yfcL Uncharacterized protein YfcL in Escherichia coli

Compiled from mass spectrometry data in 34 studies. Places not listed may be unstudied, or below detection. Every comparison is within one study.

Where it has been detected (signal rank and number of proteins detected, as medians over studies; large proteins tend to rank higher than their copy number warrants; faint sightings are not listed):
cultured cells (Escherichia coli with Escherichia phage hildybeyeler): rank 890 of 2400 (1 study)
cultured cells: rank 830 of 2000 (30 studies, middle half 640 to 1100)
cultured cells (Escherichia coli with Piromyces finnis): rank 900 of 1600 (1 study)
cultured cells (Escherichia coli with Escherichia virus T7): rank 1400 of 2700 (1 study)
biofilm: rank 1400 of 2400 (1 study)

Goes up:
aerobic vs anaerobic growth, wild type — uropathogenic Escherichia coli CFT073 cells grown in MOPS glucose minimal medium — 1.5× (n=3)
nitroxoline-resistant mutant M10 vs wild type — Escherichia coli ATCC 25922 grown to early stationary phase in Mueller-Hinton broth — 1.6× (n=4)
lon E240K suppressor vs rnpA49 parent, both at 30 C — Escherichia coli K-12 MG1655 cultures — 1.3× (n=2)
glucose plus casamino acids vs glucose only, wild type — Escherichia coli BW25113 cells grown in M9 minimal medium — 1.6× (n=3)

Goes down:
rpoB H526Y mutant vs wild type — Escherichia coli MG1655 cultures grown to mid-log phase — 1.9× (n=3)